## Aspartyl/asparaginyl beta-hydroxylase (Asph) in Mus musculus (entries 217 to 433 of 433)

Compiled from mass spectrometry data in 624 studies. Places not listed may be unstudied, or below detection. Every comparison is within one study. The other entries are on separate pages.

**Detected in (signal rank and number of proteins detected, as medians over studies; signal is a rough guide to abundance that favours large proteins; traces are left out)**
  cecal submucosal edema — rank 1300 of 2100 (1 study)
  MPC3 cells — rank 1500 of 2500 (1 study)
  Hepa 1-6 cells — rank 2400 of 6100 (2 studies, 2300 to 2400)
  MEF cells — rank 2200 of 5100 (1 study)
  cancer-associated fibroblasts — rank 2300 of 5500 (1 study)
  pancreatic islets — rank 2400 of 5900 (5 studies, 1300 to 3700)
  bone marrow inflammatory monocytes — rank 2500 of 6700 (1 study)
  forearm bone — rank 2500 of 6400 (1 study)
  embryo — rank 2300 of 5400 (2 studies, 2200 to 2400)
  embryonic stem cells — rank 2200 of 5000 (24 studies, middle half 1800 to 2700)
  cortical cultures — rank 2000 of 4200 (1 study)
  testis — rank 2500 of 5900 (7 studies, 1700 to 2700)
  cortical cultures (Mus musculus with Human alphaherpesvirus 1) — rank 2000 of 4100 (1 study)
  liver sinusoidal endothelial cells — rank 2600 of 6500 (1 study)
  4-cell embryo — rank 1900 of 3600 (2 studies, 1100 to 2700)
  spermatocytes — rank 2700 of 7000 (1 study)
  thymus — rank 2900 of 7900 (2 studies, 2600 to 3200)
  lens — rank 1800 of 3100 (2 studies, 1600 to 2100)
  lung adenocarcinoma cells — rank 2400 of 5500 (1 study)
  neural retina — rank 2600 of 6200 (2 studies, 2100 to 3000)
  small cell lung cancer cells — rank 2500 of 5700 (1 study)
  late 1-cell embryo — rank 2400 of 5200 (2 studies)
  hippocampal neurons — rank 2900 of 7300 (2 studies, 2200 to 3600)
  pelvis — rank 2600 of 6100 (1 study)
  late 2-cell embryo — rank 2500 of 5200 (2 studies)
  MII oocytes — rank 2500 of 5200 (2 studies)
  liver endothelial cells — rank 2300 of 4100 (1 study)
  spermatogonia — rank 2800 of 5900 (2 studies, 2400 to 3200)
  brain — rank 2900 of 6100 (21 studies, middle half 2700 to 3700)
  thalamus — rank 3400 of 8800 (1 study)
  NCU10K cells — rank 2200 of 3600 (1 study)
  neural stem cells — rank 2400 of 4000 (3 studies, 1600 to 2400)
  spinal cord — rank 2700 of 5300 (2 studies, 1900 to 3500)
  gastruloids — rank 2700 of 5000 (1 study)
  oocytes — rank 2400 of 3900 (3 studies, 2100 to 4000)
  hypothalamus — rank 3300 of 7100 (2 studies, 2900 to 3600)
  hippocampus — rank 3100 of 6200 (12 studies, middle half 2700 to 4000)
  prefrontal cortex — rank 2900 of 5500 (2 studies, 2300 to 3600)
  MutuDC cells — rank 3200 of 6400 (1 study)
  Th17 cells — rank 3100 of 6000 (1 study)
  round spermatids — rank 3200 of 6100 (2 studies, 1900 to 4500)
  striatum — rank 3700 of 7700 (2 studies, 3000 to 4300)
  cerebral cortex — rank 3500 of 6800 (3 studies, 3000 to 4500)
  dentate gyrus — rank 3000 of 4700 (1 study)
  Hoxb8-derived neutrophils — rank 2700 of 3900 (1 study)
  T cells — rank 3800 of 7400 (1 study)
  calvaria — rank 3000 of 4600 (1 study)
  Th2 cells — rank 3900 of 7200 (1 study)
  primary neurons — rank 4500 of 9200 (1 study)
  cytotoxic T cells — rank 3900 of 6800 (2 studies, 3300 to 4400)
  cortical neurons — rank 3800 of 6500 (4 studies, 3400 to 4000)
  cortex — rank 4000 of 6700 (1 study)
  CD4+ T cells — rank 4300 of 7100 (3 studies, 4300 to 4900)
  B cells — rank 5100 of 7500 (1 study)

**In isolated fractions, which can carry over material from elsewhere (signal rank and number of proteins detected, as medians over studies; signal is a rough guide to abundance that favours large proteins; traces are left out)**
  adipocytes, extracellular vesicles — rank 110 of 1800 (1 study)
  bone marrow-derived dendritic cells, phagosomes — rank 180 of 2300 (1 study)
  urinary bladder, integral membranes — rank 170 of 1800 (1 study)
  heart, membranes — rank 380 of 4900 (1 study)
  lung, integral membranes — rank 250 of 2200 (1 study)
  skeletal muscle, soluble fraction — rank 340 of 3100 (1 study)
  skeletal muscle, insoluble fraction — rank 270 of 1800 (1 study)
  kidney, integral membranes — rank 270 of 1700 (1 study)
  J774 macrophages, light membranes — rank 370 of 3100 (1 study)
  spleen, integral membranes — rank 310 of 2200 (1 study)
  gonadal white adipocytes, culture medium — rank 610 of 6900 (1 study)
  heart, integral membranes — rank 260 of 1100 (1 study)
  primary hepatocytes, insoluble fraction — rank 370 of 2200 (1 study)
  intestine, integral membranes — rank 360 of 1900 (1 study)
  mesothelial cells, membranes — rank 650 of 6000 (1 study)
  primary myoblasts, cytoplasm — rank 530 of 3800 (1 study)
  MC3T3-E1 cells, matrix vesicles — rank 360 of 1600 (1 study)
  placenta, extracellular vesicles — rank 310 of 1200 (1 study)
  lung, extracellular vesicles — rank 460 of 2600 (1 study)
  bone marrow-derived macrophages, phagosomes — rank 420 of 2100 (1 study)
  heart left ventricle, soluble fraction — rank 580 of 3800 (1 study)
  E0771 LM2 cells, plasma membrane — rank 570 of 3300 (1 study)
  embryonic fibroblasts, membranes — rank 610 of 3700 (1 study)
  liver, post-nuclear supernatant — rank 630 of 3800 (1 study)
  pluripotent stem cells, chromatin — rank 780 of 5600 (1 study)
  liver, mitochondria — rank 480 of 2100 (2 studies, 430 to 530)
  pancreas, soluble fraction — rank 660 of 4000 (1 study)
  cerebellum, synaptic membranes — rank 610 of 3000 (1 study)
  RAW264.7 cells, phagosomes — rank 600 of 2800 (1 study)
  C2C12 cells, cytoplasm — rank 1000 of 6900 (1 study)
  kidney, extracted fraction — rank 580 of 2300 (1 study)
  heart, decellularized extracellular matrix — rank 640 of 2600 (1 study)
  GT1-7 cells, light organelle pellet — rank 840 of 3500 (1 study)
  brain, membranes — rank 960 of 3900 (1 study)
  liver, nuclear extract — rank 1200 of 6500 (1 study)
  brain microvessels, microvascular fragments — rank 1500 of 9100 (1 study)
  GT1-7 cells, mitochondria — rank 920 of 3400 (1 study)
  heart, mitochondria — rank 890 of 3000 (1 study)
  hepatic stellate cells, membranes — rank 1000 of 3900 (1 study)
  MH-S cells, extracellular vesicles — rank 1100 of 4300 (1 study)
  brown adipose tissue, mitochondria — rank 1100 of 4300 (1 study)
  liver, cytoplasm — rank 1500 of 6600 (1 study)
  small intestinal epithelial cells, membranes — rank 1500 of 6400 (1 study)
  kidney, nuclear extract — rank 1900 of 7200 (1 study)
  lung, nuclear extract — rank 2000 of 7400 (1 study)
  bone marrow, membranes — rank 2200 of 8500 (1 study)

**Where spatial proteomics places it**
  endoplasmic reticulum — cortical neurons, kidney, liver
  endoplasmic reticulum and golgi apparatus — E14TG2a cells

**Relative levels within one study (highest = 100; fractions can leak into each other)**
  podocytes 100, mesangial cells 86, glomerular endothelial cells 36
  liver 100, kidney 59, brain 25
  intestinal smooth muscle 100, intestinal crypt (Paneth cell-enriched) 86, intestinal villus 23
  lung 100, kidney 87, thymus 48, spleen 9
  late 1-cell embryo 100, MII oocytes 93, late 2-cell embryo 88, 4-cell embryo 80, down to morula 41
  tendon 100, muscle-tendon junction 49, skeletal muscle 22
  microglia 100, cultured microglia 85, BV-2 cells 41
  liver 100, kidney 72, brain 38
  gonadal adipose tissue 100, subcutaneous white adipose tissue 76, spleen 42, stomach 42, down to brain 9
  fractions of neural stem cells: nucleus 100, whole 45, cytosol 12
  cerebellum 100, olfactory bulb 49, septum 48, frontal cortex 43, down to striatum 38
  fractions of 4T1 cells: motile vesicles 100, 2800 g pellet 54, blebbisomes 38, large extracellular vesicles 19, down to small extracellular vesicles 3

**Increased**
  splenic CD23+ B cells from mice, purified and stimulated in vitro; TLR9 ligand added vs none, in wild-type B cells stimulated with anti-IgM and anti-CD40: 1.8-fold (n=4)
  splenic CD23+ B cells from mice, purified and stimulated in vitro; TLR9 ligand added vs none, in Rock1 knockout B cells stimulated with anti-IgM and anti-CD40: 1.4-fold (n=4)
  B cells purified from lymph nodes of adult C57BL/6 mice; anti-IgM (40 h) vs naive: quantified only in IgM (n=3)
  B cells purified from lymph nodes of adult C57BL/6 mice; anti-IgM + anti-CD40 (40 h) vs naive: quantified only in IgM + CD40 (n=3)
  mouse Ba/F3 cells expressing FLT3-ITD with the insertion in the juxtamembrane domain; quizartinib (24 h) vs untreated: 1.5-fold (n=4)
  single pre-implantation mouse embryos; mTOR inhibitor (5 days) vs normal E4.5: 1.6-fold (n=4)
  cytoplasmic fraction of bone marrow cells from INR leukemic mice co-cultured with bone marrow endothelial cells; Compound 27 Elovl1 inhibitor (5 days) vs vehicle: 2.1-fold (n=3)
  C2C12 mouse myotubes; sorafenib vs DMSO: 1.9-fold (n=3)
  cultured Kras-driven mouse cancer cells (PMXS vector control line); 24 h starvation vs untreated: 1.3-fold (n=3)
  primary CD4+ T cells from mice transduced with a Foxk1 vector vs primary CD4+ T cells from mice transduced with an empty vector; FOXK1 overexpression vs empty vector, both activated with CD3/CD28 for 24 h: 1.7-fold (n=4)
  primary CD4+ T cells from mice transduced with a Foxk1 vector vs primary CD4+ T cells from mice transduced with an empty vector; FOXK1 overexpression vs empty vector, both activated with CD3/CD28 for 48 h: 2-fold (n=4)
  primary CD4+ T cells from mice transduced with an empty vector; CD3/CD28 activation for 48 h vs non-stimulated, empty vector: 2.1-fold (n=4)
  corpus callosum of mice; lysolecithin lesion at 7 dpi vs no injection: 2.7-fold (n=4)
  corpus callosum of mice; lysolecithin lesion at 14 dpi vs no injection: 3.2-fold (n=5)
  mouse embryonic fibroblasts and early iPSC colonies during reprogramming with Yamanaka factors; CYLD-deficient vs wild-type, day 3 of reprogramming: 2.1-fold (n=3)
  mouse embryonic fibroblasts and early iPSC colonies during reprogramming with Yamanaka factors; CYLD-deficient vs wild-type, day 4 of reprogramming: 1.8-fold (n=3)
  mouse embryonic stem cell lines cultured in 2i medium without feeders; NOD vs B6 strain background: 1.4-fold (n=9)
  mouse E14 embryonic stem cells; mTOR inhibitor (48 h) vs untreated: 1.8-fold (n=3)
  mouse embryonic stem cell-derived gastruloids; 72 h vs 0 h: 1.5-fold (n=3)
  mouse embryonic stem cell-derived gastruloids; 96 h vs 0 h: 1.7-fold (n=3)
  mouse embryonic stem cell-derived gastruloids; 120 h vs 0 h: 1.8-fold (n=3)
  heart of young mice; cardiac-specific Cox10 knockout vs wild type: 1.4-fold (n=5)
  NP-40 soluble fraction of left ventricles of 14-17 week old mice; Rbm20 R636Q knock-in vs wild type: 1.3-fold (n=6)
  NP-40 soluble fraction of left ventricles of 14-17 week old mice; Rbm20 knockout vs wild type: 1.3-fold (n=4)
  kidney of adult mice; unilateral ureteral obstruction vs sham operation: 9.2-fold (n=5)
  Slc33a1 knockout KPK mouse lung cancer cells; Slc33a1 knockout with empty vector vs Slc33a1 cDNA add-back: 1.4-fold (n=3)
  mitochondria isolated from liver of adult C3H/HeJ mice; DEN-induced tumor vs saline-treated liver: 2.1-fold (n=8)
  mitochondria isolated from liver of adult C3H/HeJ mice; DEN-induced tumor vs nontumor tissue of DEN-treated mice: 2.3-fold (n=9)
  livers of adult female mice after 24 h fasting; hepatocyte Tsc1 knockout with RagA GTP vs wild type: 1.5-fold (n=4)
  cytoplasmic fraction of livers from 3-month-old C57BL/6 mice; hepatocyte-specific Atg7 knockout vs control: 2-fold
  cytoplasmic fraction of livers from 3-month-old C57BL/6 mice; hepatocyte Atg7 knockout with p62 S351A vs control: 1.6-fold
  cytoplasmic fraction of livers from 3-month-old C57BL/6 mice; hepatocyte Atg7 knockout with p62 T352A vs control: 1.6-fold
  lung tissue of mice; bleomycin vs saline, in Vcan heterozygous mice: 1.6-fold (n=3)
  matrix vesicles isolated from extracellular matrix of MC3T3-E1 mouse osteoblast cultures; day 21 vs day 7 of osteogenic differentiation: 1.4-fold (n=3)
  mouse embryonic fibroblast (MEF) cells; osmotic stress (sucrose 450 mosm/L, 24 h) vs control medium, both mock transfected: 1.6-fold (n=5)
  neocortex lysate of CD-1 mice; E15.5 vs E14: 1.6-fold (n=3)
  oocytes isolated from mouse ovaries; postnatal day 15 vs day 10: 1.7-fold (n=6)
  pancreatic islets of female mice; beta-cell Vps41 knockout vs floxed control: 1.9-fold (n=3)
  primary hepatocytes isolated from liver of adult male C57BL/6NTac mice and 2D-cultured vs liver of adult male C57BL/6NTac mice; 24 h 2D culture of primary hepatocytes vs whole liver: 2.2-fold (n=8)
  serum-free culture medium (secretome) of mouse RAW 264.7 macrophage cells; LPS (24 h) vs untreated: 27-fold (n=3)
  laser-microdissected type I fibers of soleus and tibialis anterior muscle from mice; homozygous R349P desmin knock-in vs wild type, type I fibers: quantified only in HOM type I (n=3)
  murine T cells; hypoxia vs normoxia, wild type: 2.1-fold (n=4)

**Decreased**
  adipocyte-derived extracellular vesicles from epididymal white adipose tissue of male C57BL/6J mice, isolated by size-exclusion chromatography; obese vs lean mice, SEC-isolated AdEVs: 1.7-fold (n=4)
  aortic arch of 10-week-old mice (formalin-fixed, paraffin-embedded); LmnaG609G/G609G progeria (Mmp13+/+) vs wild type: 1.6-fold (n=5)
  biceps femoris muscle of young mice; voluntary wheel running vs sedentary, female mice at ZT4: 1.5-fold (n=3)
  CD8 T cells sorted from lymph nodes of P14 TCR-transgenic mice after in vitro peptide stimulation; PD184352 (2 uM) vs no inhibitor, both GP33-stimulated for 24 h: 2.8-fold (n=3)
  isolated colonic epithelial cells of mice; epithelial Dhps deletion vs floxed control, both infected with Citrobacter rodentium: 1.6-fold (n=3)
  mouse embryonic stem cells (E14TG2a) differentiated towards epiblast-like cells; 24 h of epiblast-like cell induction vs untreated: 1.5-fold (n=4)
  mouse embryonic stem cells (E14TG2a) differentiated towards epiblast-like cells; 48 h of epiblast-like cell induction vs untreated: 1.8-fold (n=4)
  mouse embryonic stem cells (E14TG2a) differentiated towards epiblast-like cells; 72 h of epiblast-like cell induction vs untreated: 1.5-fold (n=4)
  mouse E14Tg2a embryonic stem cells; serum/LIF steady state vs 2iL ground state: 1.6-fold (n=3)
  mouse E14Tg2a embryonic stem cells; epiblast-like stem cells (72 h) vs 2iL ground state: 1.6-fold (n=3)
  mouse E14Tg2a embryonic stem cells; 2iL to serum/LIF for 3 days vs 2iL: 1.6-fold (n=3)
  epiblast-like cells differentiated for 48 h from mouse J1 embryonic stem cells vs naive mouse J1 embryonic stem cells cultured in 2i/LIF; epiblast-like cells (48 h differentiation) vs naive embryonic stem cells, both wild type: 1.9-fold (n=3)
  epididymal visceral white adipose tissue of mice; 8 weeks high-fat diet vs 8 weeks regular chow: 2.7-fold (n=5)
  epididymal visceral white adipose tissue of mice; 4 weeks high-fat diet then 4 weeks chow vs 8 weeks regular chow: 2.6-fold (n=5)
  neutrophils differentiated from mouse Hoxb8 cells for 4 days vs mouse Hoxb8 cell-derived progenitors, before differentiation; day 4 neutrophils vs day 0 progenitors, control cells: 2.7-fold (n=3)
  immortalized bone-marrow-derived macrophages from mice; Pam3CSK4 priming then transfected Kdo2-lipid A vs untreated: 1.9-fold (n=3)
  immortalized mouse macrophages with CRISPR MARCKS knockout; LPS (24 h) vs untreated, in MARCKS knockout cells: 1.7-fold (n=3)
  quiescent primary lung fibroblasts from mice, grown to confluence in culture; 32 °C vs 37 °C, both in 350 mOsm/l medium: 1.5-fold (n=2)
  purified monocytic myeloid-derived suppressor cells differentiated ex vivo from bone marrow of C57BL/6 mice vs ex vivo differentiated bone marrow-derived myeloid cells of C57BL/6 mice cultured in B16F0-MCSF conditioned medium; monocytic MDSC vs TAM: 2.1-fold (n=3)
  mouse oocytes and preimplantation embryos; morula vs 8-cell embryo: 1.7-fold (n=3)
  neural stem cells differentiated in culture from mouse E14 embryonic stem cells; Mettl9 knockout vs wild type: 1.5-fold (n=3)
  mouse NIH-3T3 fibroblasts; valinomycin vs vehicle: 11-fold (n=3)
  testes of adult mice; Mov10l1 conditional knockout vs littermate control: 1.7-fold (n=5)
  visceral white adipose tissue of adult male C57BL/6 mice; high-fat diet vs control diet: 1.6-fold (n=6)

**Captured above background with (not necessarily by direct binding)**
  anti-Caveolin3 pull-downs from mouse cardiomyocyte cell culture vs anti-IgG pull-downs from mouse cardiomyocyte cell culture; Caveolin3 pull-down vs IgG control: 8.6-fold (n=6)
  immunoprecipitates from E11.5 mouse embryos; IFT140 pull-down vs GFP control pull-down, in wild-type embryos: 7.4-fold (n=6)
  immunoprecipitates from E11.5 mouse embryos; IFT140 pull-down vs GFP control pull-down, in Wdr35 knockout embryos: 5.3-fold (n=6)
  anti-FLAG pull-downs from Atg7 knockout mouse embryonic fibroblasts; ATG7(2) pull-down vs empty vector pull-down: 3.1-fold (n=3)
  TurboID streptavidin pull-downs from mouse embryonic fibroblast cells; TurboID pull-down vs general negative control: 2.8-fold (n=5)
  anti-FLAG pull-downs from Eif4a2-knockout mouse embryonic stem cells; FLAG-Eif4a2 isoform 1 pull-down vs empty FLAG vector: 3.5-fold (n=3)
  nucleic acid affinity pull-downs from lysates of mouse RAW 264.7 macrophages; double-stranded ISD vs single-stranded ISD DNA: 4.3-fold (n=4)
  streptavidin pull-downs of APEX2-biotinylated proteins from the striatum of adult mice with Anxa1-Cre-targeted dopamine axons; Anxa1-Cre APEX2 pull-down vs Cre-negative control, Lrrk2 G2019S vehicle: quantified only in G2019S vehicle (n=3)

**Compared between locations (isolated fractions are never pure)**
  extracellular vesicles from mouse 4T1 breast cancer cells; MoVes vs small EVs: 36-fold higher (n=3)
  extracellular vesicles from mouse 4T1 breast cancer cells; MoVes vs large EVs: 4.4-fold higher (n=3)
  Mus musculus; brain capillary fraction vs whole brain lysate: 2.8-fold higher (n=4)
  Mus musculus; isolated brain endothelial cells vs full brain tissue: 5.5-fold higher (n=4)
  Mus musculus synaptic membranes; cerebellum vs hippocampus, males: 6.1-fold higher (n=4)
  Mus musculus; cerebellum vs frontal cortex: 2.3-fold higher (n=8)
  Mus musculus; GFP-positive interneurons vs GFP-negative cells, both from sham mice: 5.6-fold lower (n=6)
  Mus musculus; GFP-positive interneurons vs GFP-negative cells, both sham: 6.7-fold lower (n=6)
  FACS-sorted cells from mouse embryonic stem cell-derived gastruloids; BFP-positive vs reporter-negative cells: 2.2-fold lower (n=3)
  laser-capture microdissected regions of mouse small intestine; crypt region (Paneth cell-enriched) vs villi: 3.5-fold higher (n=3)
  Mus musculus; kidney vs brain: 2.3-fold higher (n=2)
  Mus musculus; kidney vs brain: 1.9-fold higher (n=2)
  Mus musculus nuclear extract; kidney vs liver, ZT4: 1.8-fold lower (n=3)
  Mus musculus nuclear extract; kidney vs liver, ZT7: 1.8-fold lower (n=3)
  Mus musculus nuclear extract; kidney vs liver, ZT10: 1.6-fold lower (n=3)
  Mus musculus; liver vs brain: 4-fold higher (n=2)
  Mus musculus; liver vs brain: 2.6-fold higher (n=2)
  Mus musculus nuclear extract; lung vs liver, ZT7: 1.8-fold lower (n=3)
  Mus musculus; mesangial cells vs endothelial cells: 2.4-fold higher (n=5)
  mouse neural stem cells; nucleus vs whole cell input: 2.1-fold higher (n=4)
  mouse neural stem cells; nucleus vs cytosol: 7.2-fold higher (n=4)
  Mus musculus; sorted mast cells vs total peritoneal exudate cells: 5.5-fold higher (n=6)
  Mus musculus; pDC vs cDC1: 4.3-fold higher (n=4)
  Mus musculus; pDC vs cDC2: 5.3-fold higher (n=4)
  Mus musculus; podocytes vs endothelial cells: 2.6-fold higher (n=5)
  heart tissue of mice; right atrium vs right ventricle: 1.6-fold higher (n=3)
  soleus muscle of mice, dissected into parts; tendon vs central muscle: 4.2-fold higher (n=4)
  soleus muscle of mice, dissected into parts; tendon vs muscle-tendon junction: 1.7-fold higher (n=4)
  Mus musculus; thymus vs spleen: 4.6-fold higher (n=3)